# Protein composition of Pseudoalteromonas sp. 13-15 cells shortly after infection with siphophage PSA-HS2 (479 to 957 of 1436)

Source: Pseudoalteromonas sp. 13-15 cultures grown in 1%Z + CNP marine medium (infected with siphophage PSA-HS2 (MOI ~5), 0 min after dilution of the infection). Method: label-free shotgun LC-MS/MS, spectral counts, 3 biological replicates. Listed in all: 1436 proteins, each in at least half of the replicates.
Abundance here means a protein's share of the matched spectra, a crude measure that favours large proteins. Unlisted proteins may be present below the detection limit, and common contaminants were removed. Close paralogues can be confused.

479. ATS72_15265 – DNA mismatch repair protein MutS  390 ppm
480. ATS72_11755 – two-component system sensor histidine kinase/response regulator  380 ppm
481. ATS72_00600 – magnesium/cobalt efflux protein  380 ppm
482. ATS72_05895 – hypothetical protein  380 ppm
483. ATS72_14245 – cell division protein FtsZ  380 ppm
484. ATS72_16085 – GGDEF domain-containing protein  380 ppm
485. ATS72_05785 – phenylalanine--tRNA ligase subunit alpha  380 ppm
486. ATS72_00040 – hypothetical protein  380 ppm
487. ATS72_08705 – glutaconyl-CoA decarboxylase subunit beta  380 ppm
488. ATS72_18785 – coniferyl aldehyde dehydrogenase  380 ppm
489. ATS72_16055 – phage tail protein  370 ppm
490. ATS72_13000 – cytochrome c5 family protein  370 ppm
491. ATS72_09225 – hybrid sensor histidine kinase/response regulator  370 ppm
492. ATS72_09270 – peptidylprolyl isomerase SurA  370 ppm
493. ATS72_07995 – hypothetical protein  370 ppm
494. ATS72_06375 – hypothetical protein  370 ppm
495. ATS72_08585 – acriflavine resistance protein B  360 ppm
496. ATS72_14360 – ribonuclease R  360 ppm
497. ATS72_09165 – protein acetyltransferase  360 ppm
498. ATS72_06505 – UMP kinase  360 ppm
499. ATS72_09330 – 50S ribosomal protein L33  360 ppm
500. ATS72_09350 – nucleoid occlusion factor SlmA  360 ppm
501. ATS72_07110 – endoglucanase  360 ppm
502. ATS72_00745 – hypothetical protein  360 ppm
503. ATS72_12870 – bifunctional GTP diphosphokinase/guanosine-3',5'-bis(diphosphate) 3'-diphosphatase  360 ppm
504. ATS72_13205 – pilus assembly protein PilP  360 ppm
505. ATS72_11410 – F0F1 ATP synthase subunit delta  360 ppm
506. ATS72_08885 – ATP-dependent RNA helicase SrmB  350 ppm
507. ATS72_07965 – glycine C-acetyltransferase  350 ppm
508. ATS72_03520 – electron transfer flavoprotein-ubiquinone oxidoreductase  350 ppm
509. ATS72_08905 – transaldolase  350 ppm
510. ATS72_04515 – alpha-amylase  350 ppm
511. ATS72_10570 – sulfite reductase subunit beta  350 ppm
512. ATS72_02495 – efflux transporter periplasmic adaptor subunit  350 ppm
513. ATS72_00045 – flagellar biosynthesis protein FlgO  350 ppm
514. ATS72_04865 – DNA-binding response regulator  350 ppm
515. ATS72_12930 – 9-hexadecenoic acid cis-trans isomerase  350 ppm
516. ATS72_09160 – SIMPL domain-containing protein  340 ppm
517. ATS72_01040 – D-alanyl-D-alanine carboxypeptidase  340 ppm
518. ATS72_01025 – lipoyl synthase  340 ppm
519. ATS72_07530 – FAD:protein FMN transferase ApbE  340 ppm
520. ATS72_07585 – hypothetical protein  340 ppm
521. ATS72_10825 – ATP-dependent RNA helicase  340 ppm
522. ATS72_12115 – NAD(P)(+) transhydrogenase  340 ppm
523. ATS72_15350 – protein PelC  340 ppm
524. ATS72_14545 – hypothetical protein  340 ppm
525. ATS72_03595 – zinc metalloprotease HtpX  340 ppm
526. ATS72_08655 – two-component sensor histidine kinase  340 ppm
527. ATS72_13980 – LPS export ABC transporter ATP-binding protein  340 ppm
528. ATS72_00480 – 30S ribosomal protein S20  340 ppm
529. ATS72_12955 – dihydroxy-acid dehydratase  330 ppm
530. ATS72_17850 – carbon starvation protein CstA  330 ppm
531. ATS72_12555 – hypothetical protein  330 ppm
532. ATS72_07640 – penicillin-binding protein 1B  330 ppm
533. ATS72_13745 – peptidase  330 ppm
534. ATS72_07165 – fumarylacetoacetase  330 ppm
535. ATS72_07565 – trans-2-enoyl-CoA reductase  330 ppm
536. ATS72_00430 – chemotaxis protein CheW  330 ppm
537. ATS72_03260 – hypothetical protein  330 ppm
538. ATS72_09740 – inositol monophosphatase  330 ppm
539. ATS72_02010 – multidrug transporter  330 ppm
540. ATS72_09195 – acyltransferase  330 ppm
541. ATS72_13655 – UDP-glucose 6-dehydrogenase  330 ppm
542. ATS72_06455 – acyl-[acyl-carrier-protein]--UDP-N- acetylglucosamine O-acyltransferase  330 ppm
543. ATS72_12765 – hypothetical protein  330 ppm
544. ATS72_09505 – sensor histidine kinase  320 ppm
545. ATS72_05215  320 ppm
546. ATS72_04065 – asparagine synthase B  320 ppm
547. ATS72_13650 – hypothetical protein  320 ppm
548. ATS72_02590 – citrate synthase/methylcitrate synthase  320 ppm
549. HS2_6frm_34068:34934_fwd  320 ppm
550. ATS72_05770 – hypothetical protein  320 ppm
551. ATS72_17680 – rhomboid family intramembrane serine protease  320 ppm
552. ATS72_04205 – peptidylprolyl isomerase  320 ppm
553. ATS72_12265 – SCO family protein  320 ppm
554. ATS72_13485 – LPS O-antigen length regulator  320 ppm
555. ATS72_17435 – type IV pilus biogenesis/stability protein PilW  320 ppm
556. ATS72_15875 – glycogen synthase  320 ppm
557. ATS72_09035 – DNA topoisomerase IV subunit B  320 ppm
558. ATS72_00555 – pilus assembly protein  320 ppm
559. ATS72_13130 – glycosyltransferase  320 ppm
560. ATS72_15735 – RNA helicase  320 ppm
561. ATS72_17545 – ligand-gated channel protein  320 ppm
562. ATS72_08225 – S9 family peptidase  310 ppm
563. ATS72_06575 – phage shock protein PspA  310 ppm
564. ATS72_04560 – dicarboxylate/amino acid:cation symporter  310 ppm
565. ATS72_05950 – ATP-dependent RNA helicase RhlE  310 ppm
566. ATS72_05330 – nucleoid-associated protein YejK  310 ppm
567. ATS72_13360 – mechanosensitive ion channel protein MscS  310 ppm
568. ATS72_03405 – glutamine--tRNA ligase  310 ppm
569. ATS72_12730 – type II secretion system protein GspJ  310 ppm
570. ATS72_11435 – chromosome partitioning protein ParB  300 ppm
571. ATS72_01875 – hypothetical protein  300 ppm
572. ATS72_13615 – hypothetical protein  300 ppm
573. ATS72_14395 – glycine dehydrogenase (aminomethyl-transferring)  300 ppm
574. ATS72_14520 – hypothetical protein  300 ppm
575. ATS72_00950 – ribosome-binding factor A  300 ppm
576. ATS72_09835 – exopolyphosphatase  300 ppm
577. ATS72_00890 – aminobenzoyl-glutamate transporter  300 ppm
578. ATS72_12540 – efflux transporter periplasmic adaptor subunit  300 ppm
579. ATS72_11880 – ribosome biogenesis GTPase YlqF  300 ppm
580. ATS72_08150 – 3,4-dihydroxy-2-butanone-4-phosphate synthase  300 ppm
581. ATS72_04470 – keto-deoxy-phosphogluconate aldolase  300 ppm
582. ATS72_04330 – ABC transporter permease  300 ppm
583. ATS72_16090 – peptidase M61  290 ppm
584. ATS72_15260 – RNA polymerase sigma factor RpoS  290 ppm
585. ATS72_08355 – ligand-gated channel protein  290 ppm
586. ATS72_07600 – transcriptional regulator  290 ppm
587. ATS72_11940 – Sec-independent protein translocase TatA  290 ppm
588. ATS72_08125 – GGDEF domain-containing protein  290 ppm
589. ATS72_11515 – glycine--tRNA ligase subunit beta  290 ppm
590. ATS72_12440 – ABC transporter ATP-binding protein  290 ppm
591. ATS72_11235 – hypothetical protein  290 ppm
592. ATS72_09690 – hypothetical protein  290 ppm
593. ATS72_03865 – peptidase  290 ppm
594. ATS72_12380 – two-component sensor histidine kinase  290 ppm
595. ATS72_11485 – 50S ribosomal protein L34  290 ppm
596. ATS72_14515 – chemotaxis protein  290 ppm
597. ATS72_02400 – hypothetical protein  290 ppm
598. ATS72_11690 – spermidine synthase  290 ppm
599. ATS72_03500 – proline--tRNA ligase  290 ppm
600. ATS72_05405 – PilZ domain-containing protein  280 ppm
601. ATS72_12750 – general secretion pathway protein GspN  280 ppm
602. ATS72_06530 – 2,3,4,5-tetrahydropyridine-2,6-dicarboxylate N-succinyltransferase  280 ppm
603. ATS72_01930 – hypothetical protein  280 ppm
604. ATS72_07060 – cytochrome c biogenesis protein CcmE  280 ppm
605. ATS72_10100 – hypothetical protein  280 ppm
606. ATS72_00545 – prepilin-type N-terminal cleavage/methylation domain-containing protein  280 ppm
607. ATS72_03495 – UDP-2,3-diacylglucosamine hydrolase  280 ppm
608. ATS72_04235 – NADPH-dependent 2,4-dienoyl-CoA reductase  280 ppm
609. ATS72_02615 – hypothetical protein  280 ppm
610. ATS72_11535 – acetyl-CoA C-acyltransferase FadA  280 ppm
611. ATS72_11020 – DUF480 domain-containing protein  280 ppm
612. ATS72_07755 – YajQ family cyclic di-GMP-binding protein  280 ppm
613. ATS72_14100 – BON domain-containing protein  280 ppm
614. ATS72_04160 – bifunctional 3-demethylubiquinone 3-O-methyltransferase/2-octaprenyl-6-hydroxy phenol methylase  280 ppm
615. ATS72_04130 – integration host factor subunit beta  280 ppm
616. ATS72_04085 – multidrug transporter AcrB  280 ppm
617. ATS72_11450 – tRNA uridine-5-carboxymethylaminomethyl(34) synthesis enzyme MnmG  280 ppm
618. ATS72_10285 – aspartate aminotransferase family protein  270 ppm
619. ATS72_00970 – lipoprotein NlpI  270 ppm
620. ATS72_08730 – hypothetical protein  270 ppm
621. ATS72_12215 – repressor LexA  270 ppm
622. ATS72_14055 – hypothetical protein  270 ppm
623. ATS72_13295 – single-stranded DNA-binding protein  270 ppm
624. ATS72_04445 – metal ABC transporter permease  270 ppm
625. ATS72_10065 – protein-disulfide reductase DsbD  270 ppm
626. ATS72_16290 – GGDEF domain-containing protein  270 ppm
627. ATS72_15380 – mechanosensitive ion channel protein MscS  270 ppm
628. ATS72_04500 – peptidase S9  270 ppm
629. ATS72_08745 – alanine--tRNA ligase  270 ppm
630. ATS72_16225 – septum site-determining protein MinD  270 ppm
631. ATS72_17990 – GGDEF domain-containing protein  270 ppm
632. ATS72_11705 – hypothetical protein  270 ppm
633. ATS72_10655 – glycerol-3-phosphate 1-O-acyltransferase  270 ppm
634. HS2_6frm_25329:26024_rev  270 ppm
635. ATS72_06745 – aspartate-semialdehyde dehydrogenase  270 ppm
636. ATS72_15290 – acetyl-coenzyme A synthetase  260 ppm
637. ATS72_02995 – phosphatidylserine synthase  260 ppm
638. ATS72_14385 – glycine cleavage system protein T  260 ppm
639. ATS72_08955 – hypothetical protein  260 ppm
640. ATS72_07975 – ADP-heptose--LPS heptosyltransferase I  260 ppm
641. ATS72_02930 – DUF445 domain-containing protein  260 ppm
642. ATS72_09265 – LPS biosynthesis protein  260 ppm
643. ATS72_13040 – hypothetical protein  260 ppm
644. ATS72_04400 – carboxylate--amine ligase  260 ppm
645. ATS72_16260 – hypothetical protein  250 ppm
646. ATS72_00210 – hypothetical protein  250 ppm
647. ATS72_14595 – hypothetical protein  250 ppm
648. ATS72_13545 – UDP-N-acetylglucosamine 2-epimerase (non-hydrolyzing)  250 ppm
649. ATS72_10355 – GntR family transcriptional regulator  250 ppm
650. HS2_6frm_12876:14057_fwd  250 ppm
651. ATS72_00090 – flagellar biosynthesis protein FlgP  250 ppm
652. ATS72_02415 – nucleotide exchange factor GrpE  250 ppm
653. ATS72_07355 – DUF1449 domain-containing protein  250 ppm
654. ATS72_14180 – 16S rRNA (cytosine(1402)-N(4))-methyltransferase  250 ppm
655. ATS72_13340 – ribonuclease E/G  250 ppm
656. ATS72_01995 – glucose-6-phosphate isomerase  250 ppm
657. ATS72_05515 – chemotaxis protein  250 ppm
658. ATS72_09370  250 ppm
659. ATS72_16935 – purine-nucleoside phosphorylase  250 ppm
660. ATS72_05015 – branched-chain amino acid aminotransferase  250 ppm
661. ATS72_09310 – manganese-dependent inorganic pyrophosphatase  250 ppm
662. ATS72_00025 – SPOR domain-containing protein  240 ppm
663. ATS72_07630 – aspartate aminotransferase family protein  240 ppm
664. ATS72_12425 – transporter  240 ppm
665. ATS72_11140 – hypothetical protein  240 ppm
666. ATS72_11490 – chromosomal replication initiation protein DnaA  240 ppm
667. ATS72_04660 – adenine DNA methylase  240 ppm
668. ATS72_00495 – isoleucine--tRNA ligase  240 ppm
669. ATS72_17935 – glycosyl hydrolase family 16  240 ppm
670. ATS72_07945 – flagellar basal body-associated protein FliL  240 ppm
671. ATS72_16010 – FAD-dependent oxidoreductase  240 ppm
672. ATS72_03360 – succinate dehydrogenase, cytochrome b556 subunit  240 ppm
673. ATS72_06690 – histidine kinase  240 ppm
674. ATS72_18715 – hypothetical protein  240 ppm
675. ATS72_08645 – tRNA (guanosine(46)-N7)-methyltransferase TrmB  240 ppm
676. ATS72_18700 – hypothetical protein  240 ppm
677. ATS72_13530 – hypothetical protein  240 ppm
678. ATS72_16510 – chromosome partitioning protein ParA  240 ppm
679. ATS72_06190 – histone family protein nucleoid-structuring protein H-NS  240 ppm
680. ATS72_04340 – ABC transporter permease  240 ppm
681. ATS72_00850 – chorismate synthase  240 ppm
682. ATS72_00765 – IMP dehydrogenase  240 ppm
683. ATS72_12415 – acyltransferase  240 ppm
684. ATS72_02870 – TonB-dependent receptor  240 ppm
685. ATS72_18175 – activity regulator of membrane protease YbbK  230 ppm
686. ATS72_04080 – cyclic nucleotide-binding protein  230 ppm
687. ATS72_15445 – metal ABC transporter ATP-binding protein  230 ppm
688. ATS72_01855 – excinuclease ABC subunit B  230 ppm
689. ATS72_09115 – twitching motility protein PilT  230 ppm
690. ATS72_04335 – lipoprotein ABC transporter ATP-binding protein LolD  230 ppm
691. ATS72_15410 – hypothetical protein  230 ppm
692. ATS72_04710 – methionine--tRNA ligase  230 ppm
693. ATS72_01265 – metal-dependent phosphohydrolase  230 ppm
694. ATS72_07850 – glutamate decarboxylase  230 ppm
695. ATS72_16220 – cell division topological specificity factor MinE  230 ppm
696. HS2_6frm_8363:9328_fwd  230 ppm
697. ATS72_02315 – GGDEF domain-containing protein  230 ppm
698. ATS72_11150 – hypothetical protein  230 ppm
699. ATS72_05285 – 3-oxoacyl-[acyl-carrier-protein] reductase  230 ppm
700. ATS72_02610 – hypothetical protein  230 ppm
701. ATS72_03455 – alpha-ketoacid dehydrogenase subunit beta  230 ppm
702. ATS72_00245 – SAM-dependent methyltransferase  230 ppm
703. ATS72_15300 – aminobenzoyl-glutamate transporter  230 ppm
704. ATS72_13620 – hypothetical protein  230 ppm
705. ATS72_02375 – glutamate synthase large subunit  230 ppm
706. ATS72_11925 – hypothetical protein  230 ppm
707. ATS72_02155 – hypothetical protein  230 ppm
708. ATS72_01705 – two-component sensor histidine kinase  220 ppm
709. ATS72_11625 – L-threonylcarbamoyladenylate synthase type 1 TsaC  220 ppm
710. ATS72_06635 – ATP-dependent Clp protease proteolytic subunit  220 ppm
711. ATS72_11600 – peptide deformylase  220 ppm
712. ATS72_07625 – aspartate carbamoyltransferase  220 ppm
713. ATS72_14770 – fructose-1,6-bisphosphate aldolase  220 ppm
714. ATS72_14115 – penicillin-binding protein activator  220 ppm
715. ATS72_05760 – hypothetical protein  220 ppm
716. ATS72_18725 – hypothetical protein  220 ppm
717. ATS72_01330 – arginine decarboxylase  220 ppm
718. ATS72_05575 – diguanylate cyclase  220 ppm
719. ATS72_12770 – cytochrome c oxidase accessory protein CcoG  220 ppm
720. ATS72_18790 – protein prenylyltransferase domain-containing protein  220 ppm
721. ATS72_16200 – alkaline phosphatase  210 ppm
722. ATS72_03525 – electron transfer flavoprotein subunit beta  210 ppm
723. ATS72_08715 – oxaloacetate decarboxylase  210 ppm
724. ATS72_13210 – pilus assembly protein PilP  210 ppm
725. ATS72_02480 – rhombotarget lipoprotein  210 ppm
726. ATS72_12745 – general secretion pathway protein GspM  210 ppm
727. ATS72_14220 – undecaprenyldiphospho-muramoylpentapeptide beta-N-acetylglucosaminyltransferase  210 ppm
728. ATS72_06480 – RIP metalloprotease RseP  210 ppm
729. ATS72_03465 – DUF805 domain-containing protein  210 ppm
730. ATS72_00075 – glutathione peroxidase  210 ppm
731. ATS72_05320 – 23S rRNA pseudouridine(955/2504/2580) synthase  210 ppm
732. ATS72_01540 – TonB-dependent receptor  210 ppm
733. ATS72_13770 – hypothetical protein  210 ppm
734. ATS72_14695 – hypothetical protein  210 ppm
735. ATS72_06865 – potassium transporter Kef  210 ppm
736. ATS72_15105 – arginine--tRNA ligase  200 ppm
737. ATS72_00585 – chemotaxis protein  200 ppm
738. ATS72_09795 – anion permease  200 ppm
739. ATS72_18495 – leucyl aminopeptidase  200 ppm
740. ATS72_05280 – acyl carrier protein  200 ppm
741. ATS72_08590 – efflux transporter periplasmic adaptor subunit  200 ppm
742. ATS72_04140 – cytidylate kinase  200 ppm
743. ATS72_11545 – lytic transglycosylase  200 ppm
744. ATS72_07670 – inorganic triphosphatase  200 ppm
745. ATS72_14765 – phosphoglycerate kinase  200 ppm
746. ATS72_15075 – ribosome biogenesis GTPase Der  200 ppm
747. ATS72_15200 – ATP-binding protein  200 ppm
748. ATS72_01055 – penicillin-binding protein 2  200 ppm
749. ATS72_11965 – hypothetical protein  200 ppm
750. ATS72_05995 – hypothetical protein  200 ppm
751. ATS72_01080 – hypothetical protein  200 ppm
752. ATS72_00780 – AAA family ATPase  190 ppm
753. ATS72_12785 – disulfide bond formation protein  190 ppm
754. ATS72_07150 – MFS transporter  190 ppm
755. ATS72_04580 – ribosomal large subunit pseudouridine synthase B  190 ppm
756. ATS72_06165 – peptidyl-prolyl cis-trans isomerase  190 ppm
757. ATS72_04870 – ATP-binding protein  190 ppm
758. ATS72_14015 – ABC transporter permease  190 ppm
759. ATS72_07050 – thiol:disulfide interchange protein  190 ppm
760. HS2_6frm_35554:35946_fwd  190 ppm
761. ATS72_06930 – cell envelope protein SmpA  190 ppm
762. ATS72_03285 – 23S rRNA (guanine(2445)-N(2))/(guanine(2069)-N(7))- methyltransferase  190 ppm
763. ATS72_16035 – hypothetical protein  190 ppm
764. ATS72_17430 – transcriptional regulator  190 ppm
765. ATS72_03235 – Na+/H+ antiporter NhaC  190 ppm
766. ATS72_03225 – RNA chaperone ProQ  190 ppm
767. ATS72_14810 – polynucleotide adenylyltransferase PcnB  190 ppm
768. ATS72_07555 – NADH:ubiquinone reductase (Na(+)-transporting) subunit B  190 ppm
769. ATS72_05170 – glutathione peroxidase  190 ppm
770. ATS72_01345 – peptidase  190 ppm
771. ATS72_14650 – adhesin  190 ppm
772. ATS72_11175 – hypothetical protein  190 ppm
773. ATS72_11340 – glutamine--fructose-6-phosphate transaminase (isomerizing)  190 ppm
774. ATS72_17250 – phosphate ABC transporter substrate-binding protein  190 ppm
775. ATS72_11585 – Trk system potassium transport protein TrkA  190 ppm
776. ATS72_15845 – 1,4-alpha-glucan branching protein  190 ppm
777. ATS72_05355 – LysR family transcriptional regulator  180 ppm
778. ATS72_04850 – sodium-dependent transporter  180 ppm
779. ATS72_02020 – ATP-dependent RNA helicase HrpA  180 ppm
780. ATS72_09440 – transcriptional regulator PdhR  180 ppm
781. ATS72_06325 – MFS transporter  180 ppm
782. ATS72_13325 – rod shape-determining protein MreC  180 ppm
783. ATS72_01950 – hypothetical protein  180 ppm
784. ATS72_08285 – sigma-54-dependent Fis family transcriptional regulator  180 ppm
785. ATS72_07055 – c-type cytochrome biogenesis protein CcmF  180 ppm
786. ATS72_11695 – hypothetical protein  180 ppm
787. ATS72_01665 – DUF305 domain-containing protein  180 ppm
788. ATS72_14320 – response regulator  180 ppm
789. ATS72_12890 – ribonuclease PH  180 ppm
790. ATS72_18430 – bacterioferritin  180 ppm
791. ATS72_03970 – 3-oxoacyl-ACP reductase  180 ppm
792. ATS72_16495 – 3-deoxy-7-phosphoheptulonate synthase  180 ppm
793. ATS72_05795 – hypothetical protein  180 ppm
794. ATS72_10055 – acetyl-CoA carboxylase biotin carboxyl carrier protein subunit  180 ppm
795. ATS72_07145 – cellulose synthase  180 ppm
796. ATS72_10455 – GNAT family N-acetyltransferase  170 ppm
797. ATS72_09945 – nucleoprotein/polynucleotide-associated enzyme  170 ppm
798. ATS72_14330 – chemotaxis protein  170 ppm
799. ATS72_14365 – 23S rRNA (guanosine(2251)-2'-O)-methyltransferase  170 ppm
800. ATS72_08205 – histidine kinase  170 ppm
801. ATS72_00670 – aromatic amino acid aminotransferase  170 ppm
802. ATS72_06570 – phage shock protein B  170 ppm
803. ATS72_07045 – cytochrome C biogenesis protein CcmH  170 ppm
804. ATS72_17715 – hypothetical protein  170 ppm
805. ATS72_06565 – phage shock protein C  170 ppm
806. ATS72_01575 – hypothetical protein  170 ppm
807. ATS72_13095 – urocanate hydratase  170 ppm
808. ATS72_04175 – ribonucleotide-diphosphate reductase subunit beta  170 ppm
809. ATS72_13635 – phosphomannomutase  170 ppm
810. ATS72_09360 – hypothetical protein  170 ppm
811. ATS72_08690 – tyrosine--tRNA ligase  160 ppm
812. ATS72_01660 – glutaredoxin family protein  160 ppm
813. ATS72_12985 – hypothetical protein  160 ppm
814. ATS72_15440 – RNA polymerase sigma factor RpoE  160 ppm
815. ATS72_06550 – methionine gamma-lyase  160 ppm
816. ATS72_13690 – phosphoribosylaminoimidazolesuccinocarboxamide synthase  160 ppm
817. ATS72_01780 – efflux transporter periplasmic adaptor subunit  160 ppm
818. ATS72_05905 – putative porin  160 ppm
819. ATS72_12990 – DNA helicase Rep  160 ppm
820. ATS72_10190 – sulfate adenylyltransferase small subunit  160 ppm
821. ATS72_15450 – anti-sigma E factor  160 ppm
822. ATS72_13560 – lipid carrier--UDP-N-acetylgalactosaminyltransferase  160 ppm
823. ATS72_15805 – hypothetical protein  160 ppm
824. ATS72_06425 – cytochrome d terminal oxidase subunit 1  160 ppm
825. ATS72_16020 – SAM-dependent methyltransferase  160 ppm
826. ATS72_06080 – TIGR03503 family protein  160 ppm
827. ATS72_15150 – ribose 5-phosphate isomerase A  160 ppm
828. ATS72_04265 – sensor histidine kinase  160 ppm
829. ATS72_13165 – 50S ribosomal protein L31  160 ppm
830. ATS72_14010 – phospholipid ABC transporter ATP-binding protein MlaF  160 ppm
831. ATS72_17685 – hypothetical protein  160 ppm
832. ATS72_04105 – GntR family transcriptional regulator  160 ppm
833. ATS72_12530 – multidrug ABC transporter substrate-binding protein  160 ppm
834. ATS72_11870 – hypothetical protein  160 ppm
835. ATS72_16505 – replication protein A  160 ppm
836. ATS72_00035 – hypothetical protein  150 ppm
837. ATS72_13050 – hypothetical protein  150 ppm
838. ATS72_12435 – OmpA family lipoprotein  150 ppm
839. ATS72_14315 – hybrid sensor histidine kinase/response regulator  150 ppm
840. ATS72_02190 – cold-shock protein  150 ppm
841. ATS72_07710 – AAA family ATPase  150 ppm
842. ATS72_06470 – molecular chaperone  150 ppm
843. ATS72_03575 – biotin synthase BioB  150 ppm
844. ATS72_00525 – type IV pilus modification protein PilV  150 ppm
845. ATS72_07105 – TyrR family transcriptional regulator  150 ppm
846. ATS72_01805 – electron transport complex subunit RsxD  150 ppm
847. ATS72_13535 – UDP-glucose 4-epimerase  150 ppm
848. ATS72_11720 – hypothetical protein  150 ppm
849. ATS72_07825 – argininosuccinate synthase  150 ppm
850. ATS72_02055 – two-component system sensor histidine kinase/response regulator  150 ppm
851. ATS72_04490 – LacI family transcriptional regulator  150 ppm
852. ATS72_08765 – energy transducer TonB  150 ppm
853. ATS72_09110 – type IV pili twitching motility protein PilT  150 ppm
854. ATS72_00350 – flagellar biosynthetic protein FliP  150 ppm
855. ATS72_08900 – peroxide stress protein YaaA  150 ppm
856. ATS72_01085 – leucine--tRNA ligase  150 ppm
857. ATS72_02035 – 23S rRNA methyltransferase  150 ppm
858. ATS72_15855 – 1,4-alpha-glucan branching enzyme  150 ppm
859. ATS72_05350 – bifunctional isocitrate dehydrogenase kinase/phosphatase  150 ppm
860. ATS72_14775 – DNA-binding response regulator  150 ppm
861. ATS72_15015 – DEAD/DEAH box helicase  150 ppm
862. ATS72_09250 – molecular chaperone DjlA  150 ppm
863. ATS72_17605 – mechanosensitive ion channel protein  150 ppm
864. ATS72_00395 – protein phosphatase  150 ppm
865. ATS72_16610 – glyoxalase  150 ppm
866. ATS72_07385 – S9 family peptidase  140 ppm
867. ATS72_13430 – phosphohydrolase  140 ppm
868. ATS72_14235 – cell division protein  140 ppm
869. ATS72_05640 – Tol-Pal system beta propeller repeat protein TolB  140 ppm
870. ATS72_09235 – RNA polymerase-binding ATPase  140 ppm
871. ATS72_04375 – beta-ketoacyl synthase  140 ppm
872. ATS72_10515 – nitrogen regulation protein NR(I)  140 ppm
873. ATS72_07010 – hypothetical protein  140 ppm
874. ATS72_15220 – cell division protein FtsB  140 ppm
875. ATS72_06785 – triose-phosphate isomerase  140 ppm
876. ATS72_00370 – flagellar biosynthesis protein FlhA  140 ppm
877. ATS72_12895 – orotate phosphoribosyltransferase  140 ppm
878. ATS72_16855 – diguanylate cyclase  140 ppm
879. ATS72_09845 – cation transporter  140 ppm
880. ATS72_14390 – glycine cleavage system protein H  140 ppm
881. ATS72_01350 – hypothetical protein  140 ppm
882. ATS72_07345 – DNA repair protein  140 ppm
883. ATS72_08435 – LPS export ABC transporter permease LptF  140 ppm
884. ATS72_09445 – regulatory signaling modulator protein AmpE  140 ppm
885. ATS72_12615 – 50S ribosomal protein L30  140 ppm
886. ATS72_13680 – methionine ABC transporter ATP-binding protein  140 ppm
887. ATS72_03875 – beta-hydroxydecanoyl-ACP dehydratase  140 ppm
888. ATS72_01880 – isoprenylcysteine carboxyl methyltransferase  140 ppm
889. ATS72_12680 – phosphoenolpyruvate carboxykinase (ATP)  140 ppm
890. ATS72_12095 – hypothetical protein  140 ppm
891. ATS72_01765 – cation transporter  140 ppm
892. ATS72_03555 – ABC transporter permease  140 ppm
893. ATS72_09980 – two-component system response regulator  140 ppm
894. ATS72_00955 – tRNA pseudouridine(55) synthase  140 ppm
895. ATS72_13280 – transcriptional regulator  140 ppm
896. ATS72_06170 – translocation/assembly module TamB  140 ppm
897. ATS72_15165 – methionine adenosyltransferase  140 ppm, detected in 2 of 3
898. ATS72_01390 – response regulator  130 ppm
899. ATS72_04295 – 50S ribosomal protein L35  130 ppm
900. ATS72_16525 – DNA polymerase V  130 ppm, detected in 2 of 3
901. ATS72_02990 – thioredoxin-disulfide reductase  130 ppm
902. ATS72_08430 – LPS export ABC transporter permease LptG  130 ppm
903. ATS72_07230 – mechanosensitive ion channel protein  130 ppm
904. ATS72_13110 – GGDEF domain-containing protein  130 ppm
905. ATS72_01775 – hypothetical protein  130 ppm
906. ATS72_09070 – hypothetical protein  130 ppm
907. ATS72_13850 – ribosome biogenesis GTPase RsgA  130 ppm
908. ATS72_01110 – RDD family protein  130 ppm
909. ATS72_05435 – hypothetical protein  130 ppm
910. ATS72_14995 – glutaredoxin  130 ppm
911. ATS72_05450 – cytochrome c oxidase, cbb3-type subunit I  130 ppm
912. ATS72_04100 – RNA helicase  130 ppm
913. ATS72_04010 – isovaleryl-CoA dehydrogenase  130 ppm
914. ATS72_03975 – 3-hydroxyisobutyrate dehydrogenase  130 ppm
915. ATS72_04925 – sensor histidine kinase  130 ppm
916. ATS72_07870 – ABC transporter  130 ppm
917. HS2_6frm_22458:22979_rev  130 ppm
918. ATS72_16425 – acyltransferase  130 ppm
919. ATS72_13365 – glutathione-disulfide reductase  130 ppm
920. HS2_6frm_32966:33580_fwd  130 ppm
921. ATS72_14145 – diguanylate phosphodiesterase  130 ppm
922. ATS72_07410 – hypothetical protein  130 ppm
923. ATS72_09550 – protease  130 ppm
924. ATS72_10800 – ATP-dependent RNA helicase RhlB  130 ppm
925. ATS72_17535 – GGDEF domain-containing protein  130 ppm
926. ATS72_18140 – peroxiredoxin  130 ppm
927. ATS72_13400 – iron-sulfur cluster scaffold-like protein  130 ppm
928. ATS72_00590 – glutamate--cysteine ligase  130 ppm
929. ATS72_06680 – peptidylprolyl isomerase  130 ppm
930. ATS72_07115 – cellulose biosynthesis protein BcsE  130 ppm
931. ATS72_13310 – MSHA biogenesis protein MshA  130 ppm
932. ATS72_08450 – valine--tRNA ligase  130 ppm
933. ATS72_14820 – RNA polymerase-binding protein DksA  130 ppm
934. ATS72_15110 – pyridoxamine 5'-phosphate oxidase  130 ppm
935. ATS72_00410 – flagellar motor protein  130 ppm
936. ATS72_06460 – beta-hydroxyacyl-ACP dehydratase  130 ppm
937. ATS72_00115 – chemotaxis protein CheR  130 ppm
938. ATS72_06010 – phosphoribosylformylglycinamidine cyclo-ligase  130 ppm
939. ATS72_07130 – UDP-forming cellulose synthase catalytic subunit  130 ppm
940. ATS72_03550 – ABC transporter ATP-binding protein  130 ppm
941. ATS72_03435 – replication initiation regulator SeqA  120 ppm
942. ATS72_18710 – peptidylprolyl isomerase  120 ppm
943. ATS72_08115 – 1-deoxy-D-xylulose-5-phosphate synthase  120 ppm
944. ATS72_13220 – shikimate kinase  120 ppm
945. ATS72_17090 – alkaline phosphatase family protein  120 ppm
946. ATS72_04455 – transcriptional regulator  120 ppm
947. ATS72_16240 – lytic transglycosylase  120 ppm
948. ATS72_10280 – arginine N-succinyltransferase  120 ppm
949. ATS72_01535 – TonB-dependent receptor  120 ppm
950. ATS72_18650 – hypothetical protein  120 ppm
951. ATS72_14620 – polysaccharide lyase family 7 protein  120 ppm
952. ATS72_08040 – lytic transglycosylase F  120 ppm
953. ATS72_13525 – hypothetical protein  120 ppm
954. ATS72_03725 – hypothetical protein  120 ppm
955. ATS72_03780 – hypothetical protein  120 ppm
956. ATS72_13790 – elongation factor P  120 ppm
957. ATS72_08735 – carbon storage regulator  120 ppm